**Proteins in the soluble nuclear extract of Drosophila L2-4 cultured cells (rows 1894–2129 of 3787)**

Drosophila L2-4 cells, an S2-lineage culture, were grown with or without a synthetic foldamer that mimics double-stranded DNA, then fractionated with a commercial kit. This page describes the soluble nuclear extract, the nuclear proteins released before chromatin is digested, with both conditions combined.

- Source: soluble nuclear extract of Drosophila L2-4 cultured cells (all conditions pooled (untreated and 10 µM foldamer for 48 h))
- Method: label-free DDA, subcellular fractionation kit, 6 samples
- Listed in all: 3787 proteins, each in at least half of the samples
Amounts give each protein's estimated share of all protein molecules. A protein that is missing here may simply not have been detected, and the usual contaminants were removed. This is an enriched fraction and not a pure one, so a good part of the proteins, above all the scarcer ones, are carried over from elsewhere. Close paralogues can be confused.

| rank | gene name | description | abundance (ppm) |
| --- | --- | --- | --- |
| 1894 | Dmel\CG9331 | Glyoxylate reductase/hydroxypyruvate reductase | 28 |
| 1895 | swm | Zinc finger protein swm | 28 |
| 1896 | Dmel\CG7246 | RE67794p | 28 |
| 1897 | Vps37B | LD45836p | 28 |
| 1898 | mRpS29 | Small ribosomal subunit protein mS29 | 28 |
| 1899 | GstE12 | Glutathione S transferase E12, isoform A | 28 |
| 1900 | fs(1)h | Homeotic protein female sterile | 28 |
| 1901 | lqfR | Liquid facets-Related, isoform D | 28 |
| 1902 | Strica | DREAM | 28 |
| 1903 | Creld | RE58433p | 27 |
| 1904 | NELF-B | Negative elongation factor B | 27 |
| 1905 | Dera | 2-deoxy-D-ribose 5-phosphate aldolase | 27 |
| 1906 | tlk | Tousled-like kinase, isoform I | 27 |
| 1907 | Dmel\CG4957 | Transcriptional regulatory protein | 27 |
| 1908 | mRpL47 | Large ribosomal subunit protein uL29m | 27 |
| 1909 | GstT3 | Glutathione S transferase T3, isoform A | 27 |
| 1910 | RtGEF | Rho-type guanine nucleotide exchange factor, isoform A | 27 |
| 1911 | Elp4 | Elongator complex protein 4 | 27 |
| 1912 | RhoGAP5A | Rho GTPase activating protein at 5A, isoform B | 27 |
| 1913 | AOX3 | Aldehyde oxidase 3, isoform A | 27 |
| 1914 | Dmel\CG1983 | Pyridoxal phosphate homeostasis protein | 27 |
| 1915 | Ak6 | Adenylate kinase isoenzyme 6 homolog | 27 |
| 1916 | Ufl1 | E3 UFM1-protein ligase 1 homolog | 27 |
| 1917 | mRpS9 | Mitochondrial ribosomal protein S9 | 27 |
| 1918 | Strip | AT20596p | 27 |
| 1919 | l(2)37Bb | FAD-dependent oxidoreductase domain-containing protein 1 homolog | 27 |
| 1920 | Orct2 | Organic cation transporter-like protein | 27 |
| 1921 | Nepl6 | LP16634p | 27 |
| 1922 | Der-1 | Derlin-1 | 27 |
| 1923 | mRpL53 | Mitochondrial ribosomal protein L53 | 27 |
| 1924 | mRpL21 | Mitochondrial ribosomal protein L21, isoform A | 27 |
| 1925 | Dmel\CG3995 | Regulatory protein zeste | 27 |
| 1926 | Dmel\CG34417 | Uncharacterized protein, isoform M | 27 |
| 1927 | Dmel\CG11123 | RH42110p | 27 |
| 1928 | 15010468 | Haloacid dehalogenase-like hydrolase domain-containing protein 2 | 27 |
| 1929 | Rcd-1 | CCR4-NOT transcription complex subunit 9 | 27 |
| 1930 | Dmel\CG7130 | GEO11142p1 | 27 |
| 1931 | Ns3 | Large subunit GTPase 1 homolog | 27 |
| 1932 | Brr2 | U5 small nuclear ribonucleoprotein 200 kDa helicase | 26 |
| 1933 | ATPsynE | ATP synthase subunit e, mitochondrial | 26 |
| 1934 | Galphao | G protein alpha o subunit | 26 |
| 1935 | Dbp80 | DEAD-box helicase Dbp80 | 26 |
| 1936 | l(2)34Fd | Nucleolar protein 10 | 26 |
| 1937 | Dmel\CG9775 | RE74585p | 26 |
| 1938 | Tnpo | Transportin-1 | 26 |
| 1939 | nocte | LP18708p | 26 |
| 1940 | FBpp0074674 | FI21813p1 | 26 |
| 1941 | BCL7-like | BCL7-like | 26 |
| 1942 | Dmel\CG13185 | Midasin | 26 |
| 1943 | mRpS30 | GH05406p | 26 |
| 1944 | ClpX | Caseinolytic protease chaperone subunit, isoform A | 26 |
| 1945 | TTLL12 | LD38689p | 26 |
| 1946 | mRpS2 | Mitochondrial ribosomal protein S2 | 26 |
| 1947 | RpI12 | DNA-directed RNA polymerase subunit | 26 |
| 1948 | RpI1 | DNA-directed RNA polymerase I subunit RPA1 | 26 |
| 1949 | AdenoK | Adenosine kinase | 26 |
| 1950 | mRpS31 | 28S ribosomal protein S31, mitochondrial | 26 |
| 1951 | SCAR | Wiskott-Aldrich syndrome protein family member | 26 |
| 1952 | Dmel\CG3223 | GH08043p | 26 |
| 1953 | Trax | FI16517p1 | 26 |
| 1954 | BcDNA:RH09070 | RH09070p | 26 |
| 1955 | Dmel\CG11127 | GH12965p | 26 |
| 1956 | CycH | Cyclin-H | 26 |
| 1957 | rhea | Rhea, isoform H | 26 |
| 1958 | Tsr1 | Pre-rRNA-processing protein TSR1 homolog | 26 |
| 1959 | hpo | Serine/threonine-protein kinase hippo | 26 |
| 1960 | Rat1 | 5'-3' exoribonuclease 2 homolog | 26 |
| 1961 | PrBP | Probable cGMP 3',5'-cyclic phosphodiesterase subunit delta | 26 |
| 1962 | shep | Protein alan shepard | 26 |
| 1963 | anon-WO0118547.410 | 60S ribosome subunit biogenesis protein NIP7 homolog | 26 |
| 1964 | Alg1 | ALG1, chitobiosyldiphosphodolichol beta-mannosyltransferase | 25 |
| 1965 | Surf6 | Surfeit locus protein 6 homolog | 25 |
| 1966 | casp | Caspar, isoform C | 25 |
| 1967 | Mocs3 | Adenylyltransferase and sulfurtransferase MOCS3 | 25 |
| 1968 | CG11563-RA | Nucleolar protein 16 | 25 |
| 1969 | PNKP | FI07206p | 25 |
| 1970 | vito | Nucleolar protein 12 | 25 |
| 1971 | PPP4R2r | Serine/threonine-protein phosphatase 4 regulatory subunit 2 | 25 |
| 1972 | mael | Protein maelstrom | 25 |
| 1973 | U4-U6-60K | SD09427p | 25 |
| 1974 | ima | LD36653p | 25 |
| 1975 | CG12375 | Beta-lactamase-like protein 2 homolog | 25 |
| 1976 | sud1 | Prolyl 3-hydroxylase sudestada1 | 25 |
| 1977 | dmCG15098 | LP21121p | 25 |
| 1978 | Rox8 | Rox8, isoform B | 25 |
| 1979 | ppan | Protein Peter pan | 25 |
| 1980 | Dmel\CG8379 | LD21733p | 25 |
| 1981 | bonsai | Small ribosomal subunit protein uS15m | 25 |
| 1982 | Dmel\CG11811 | Guanylate kinase | 25 |
| 1983 | TfIIFbeta | General transcription factor IIF subunit 2 | 25 |
| 1984 | schlank | LD18904p | 25 |
| 1985 | Snx27 | LD13361p | 25 |
| 1986 | fmt | Fiery mountain, isoform B | 25 |
| 1987 | ND-30 | NADH dehydrogenase [ubiquinone] iron-sulfur protein 3, mitochondrial | 25 |
| 1988 | Dmel\CG11882 | FI15955p1 | 25 |
| 1989 | wfs1 | Wolframin | 24 |
| 1990 | AP-2sigma | AP complex subunit sigma | 24 |
| 1991 | Bre1 | E3 ubiquitin-protein ligase Bre1 | 24 |
| 1992 | EndoGI | Endonuclease G inhibitor, isoform A | 24 |
| 1993 | Dmel\CG14434 | CG14434-PA | 24 |
| 1994 | Prp31 | Pre-mRNA-processing factor 31 | 24 |
| 1995 | Tim14 | Mitochondrial import inner membrane translocase subunit TIM14 | 24 |
| 1996 | Dmel\CG9667 | Uncharacterized protein, isoform B | 24 |
| 1997 | mt:CoI | Cytochrome c oxidase subunit 1 | 24 |
| 1998 | CLIP-190 | Restin homolog | 24 |
| 1999 | tex | FI07663p | 24 |
| 2000 | CG17593-RA | Coiled-coil domain-containing protein 47 | 24 |
| 2001 | Dmel\CG15653 | FI16623p1 | 24 |
| 2002 | Arpc5 | Actin-related protein 2/3 complex subunit 5 | 24 |
| 2003 | vih | Ubiquitin-conjugating enzyme E2 C | 24 |
| 2004 | AGO1 | Argonaute protein | 24 |
| 2005 | mRpL27 | Mitochondrial ribosomal protein L27, isoform A | 24 |
| 2006 | Sin3A | Sin3A, isoform H | 24 |
| 2007 | Cks85A | Cyclin-dependent kinases regulatory subunit | 24 |
| 2008 | i207 | FI20216p1 | 24 |
| 2009 | Srp9 | Signal recognition particle 9 kDa protein | 24 |
| 2010 | Dmac2 | Distal membrane arm assembly component 2 | 24 |
| 2011 | mRpS5 | Mitochondrial ribosomal protein S5, isoform A | 24 |
| 2012 | Clbn | Ribosome quality control complex subunit NEMF homolog | 24 |
| 2013 | Shark | Tyrosine-protein kinase Shark | 24 |
| 2014 | PGAP5 | Metallophosphoesterase 1 homolog | 24 |
| 2015 | CG1785 | Ribosome biogenesis protein NOP53 | 24 |
| 2016 | geminin | Geminin | 24 |
| 2017 | Dmel\CG7071 | RE40914p | 24 |
| 2018 | Nedd4 | E3 ubiquitin-protein ligase Nedd-4 | 24 |
| 2019 | Frl | Formin-like protein | 24 |
| 2020 | BuGZ | Bub3 interacting GLEBS and zinc finger domain protein, isoform A | 24 |
| 2021 | mys | Integrin beta-PS | 24 |
| 2022 | Hpr1 | Hpr1 | 24 |
| 2023 | Dmel\CG18259 | FI13061p | 24 |
| 2024 | drl | Tyrosine-protein kinase Drl | 23 |
| 2025 | Nt5c | GH13262p | 23 |
| 2026 | barr | Condensin complex subunit 2 | 23 |
| 2027 | Zpr1 | Zinc finger protein ZPR1 | 23 |
| 2028 | Stam | Jak pathway signal transduction adaptor molecule | 23 |
| 2029 | U3-55K | LD17611p | 23 |
| 2030 | Lon | Lon protease homolog, mitochondrial | 23 |
| 2031 | Dmel\CG9641 | Uncharacterized protein, isoform B | 23 |
| 2032 | fd68A | Fork head transcription factor long isoform | 23 |
| 2033 | Dmel\CG14985 | FI11682p | 23 |
| 2034 | Dmel\CG16812 | LD36945p | 23 |
| 2035 | RalGPS | LD24677p | 23 |
| 2036 | Ide | Insulin-degrading enzyme | 23 |
| 2037 | Dmel\CG17691 | 2-oxoisovalerate dehydrogenase subunit beta, mitochondrial | 23 |
| 2038 | Dme_CG7627 | FI20146p1 | 23 |
| 2039 | Prim1 | DNA primase small subunit | 23 |
| 2040 | mRpL16 | 39S ribosomal protein L16, mitochondrial | 23 |
| 2041 | Nelf-E | Negative elongation factor E | 23 |
| 2042 | Nelf-A | Negative elongation factor A | 23 |
| 2043 | Dmel\CG6766 | Endoplasmic reticulum lectin 1 | 23 |
| 2044 | cv | Crossveinless | 23 |
| 2045 | PMP34 | Peroxisomal membrane protein 34, isoform A | 23 |
| 2046 | cg9143 | RNA helicase | 23 |
| 2047 | GMF | Glia maturation factor | 23 |
| 2048 | kis | FI24801p1 | 23 |
| 2049 | mRpL55 | Large ribosomal subunit protein mL55 | 23 |
| 2050 | pyd3 | Beta-alanine synthase | 23 |
| 2051 | Pgant7 | N-acetylgalactosaminyltransferase 7 | 23 |
| 2052 | Zn72D | Zinc-finger protein at 72D, isoform B | 23 |
| 2053 | GCC185 | FI04457p | 22 |
| 2054 | Dd | CTD nuclear envelope phosphatase 1 homolog | 22 |
| 2055 | RagC-D | GH16429p | 22 |
| 2056 | PlexA | Plexin A, isoform A | 22 |
| 2057 | Ubc4 | Ubiquitin-conjugating enzyme E2-22 kDa | 22 |
| 2058 | CG4572-RC | Carboxypeptidase | 22 |
| 2059 | Mtr3 | FI01414p | 22 |
| 2060 | NP15.6 | Complex I-ESSS | 22 |
| 2061 | C3G | Guanine nucleotide-releasing factor 2 | 22 |
| 2062 | Dmel\CG7791 | Peptidase_M3 domain-containing protein | 22 |
| 2063 | BG:DS09217.4 | Leucine carboxyl methyltransferase 1 | 22 |
| 2064 | BcDNA:RH61042 | FI09328p | 22 |
| 2065 | Heatr1 | HEAT repeat-containing protein 1 homolog | 22 |
| 2066 | ND-PDSW | NADH dehydrogenase [ubiquinone] 1 beta subcomplex subunit 10 | 22 |
| 2067 | TM9SF4 | Transmembrane 9 superfamily member | 22 |
| 2068 | gbb | Protein 60A | 22 |
| 2069 | P5cr | Pyrroline-5-carboxylate reductase | 22 |
| 2070 | stac | Protein unc-13 homolog 4B | 22 |
| 2071 | CG13886 | LD06737p1 | 22 |
| 2072 | chb | CLIP-associating protein | 22 |
| 2073 | Dmel\CG14695 | IP09589p | 22 |
| 2074 | Dmel\CG1105 | LD44267p | 22 |
| 2075 | flw | Serine/threonine-protein phosphatase beta isoform | 22 |
| 2076 | Dmel\CG9399 | Mitochondrial pyruvate carrier | 22 |
| 2077 | Sf3b2 | LD45152p | 22 |
| 2078 | Ccz1 | Vacuolar fusion protein CCZ1 homolog | 22 |
| 2079 | LPCAT | Lysophosphatidylcholine acyltransferase | 22 |
| 2080 | Dmel\CG6726 | N-acyl-aliphatic-L-amino acid amidohydrolase | 22 |
| 2081 | mRpS6 | Small ribosomal subunit protein bS6m | 22 |
| 2082 | Aps | Aps, isoform A | 22 |
| 2083 | pelo | Protein pelota | 22 |
| 2084 | Hexo2 | Beta-N-acetylhexosaminidase | 21 |
| 2085 | atms | RNA polymerase II-associated factor 1 homolog | 21 |
| 2086 | CG10220 | RH47216p | 21 |
| 2087 | par-6 | LD29223p | 21 |
| 2088 | Atg4a | Cysteine protease | 21 |
| 2089 | mRpL10 | Large ribosomal subunit protein uL10m | 21 |
| 2090 | BcDNA:GH04637 | Phosphatidylinositol-3-phosphate phosphatase | 21 |
| 2091 | EG:BACR19J1.2 | EG:BACR19J1.2 protein | 21 |
| 2092 | Rbcn-3B | Rabconnectin-3B, isoform A | 21 |
| 2093 | sgll | Pyridoxal 5-phosphate synthase | 21 |
| 2094 | Samtor | S-adenosylmethionine sensor upstream of mTORC1 | 21 |
| 2095 | IntS14 | Integrator complex subunit 14 | 21 |
| 2096 | Mes2 | Mesoderm-expressed 2, isoform B | 21 |
| 2097 | Gnpda | Glucosamine-6-phosphate deaminase | 21 |
| 2098 | brm | ATP-dependent helicase brm | 21 |
| 2099 | trc | Serine/threonine-protein kinase tricornered | 21 |
| 2100 | Hykk | Hydroxylysine kinase | 21 |
| 2101 | Dmel\CG31937 | IP05441p | 21 |
| 2102 | Ski6 | FI07225p | 21 |
| 2103 | Lnpk | Endoplasmic reticulum junction formation protein lunapark | 21 |
| 2104 | CG8230 | Dymeclin | 21 |
| 2105 | Dmel\CG5516 | RE18415p | 21 |
| 2106 | NiPp1 | Nuclear inhibitor of protein phosphatase 1 | 21 |
| 2107 | Gle1 | mRNA export factor Gle1 | 21 |
| 2108 | Dmel\CG8478 | LD23630p | 21 |
| 2109 | Atg3 | Autophagy-related 3 | 21 |
| 2110 | vers | LD20590p | 21 |
| 2111 | Dmel\CG7556 | GH07340p | 21 |
| 2112 | abs | ATP-dependent RNA helicase abstrakt | 21 |
| 2113 | Su(var)2-10 | LD27861p | 21 |
| 2114 | yki | Transcriptional coactivator yorkie | 20 |
| 2115 | pds5 | Precocious dissociation of sisters 5, isoform A | 20 |
| 2116 | Dmel\CG3735 | Uncharacterized protein, isoform A | 20 |
| 2117 | mRpL28 | Large ribosomal subunit protein bL28m | 20 |
| 2118 | Rbcn-3A | Rabconnectin-3A | 20 |
| 2119 | Dmel\CG17508 | RE41154p1 | 20 |
| 2120 | Dmel\CG30392 | Uncharacterized protein, isoform A | 20 |
| 2121 | Dmel\CG2972 | RNA-binding protein NOB1 | 20 |
| 2122 | Papss | LD25351p | 20 |
| 2123 | mip130 | LD07342p | 20 |
| 2124 | Hsp26 | Heat shock protein 26 | 20 |
| 2125 | 38C.55 | Lysosomal Pro-X carboxypeptidase | 20 |
| 2126 | RanBPM | Ran-binding proteins 9/10 homolog | 20 |
| 2127 | Sf3b1 | Splicing factor 3b subunit 1, isoform A | 20 |
| 2128 | Polr2C | DNA-directed RNA polymerase II subunit RPB3 | 20 |
| 2129 | gw | Protein Gawky | 20 |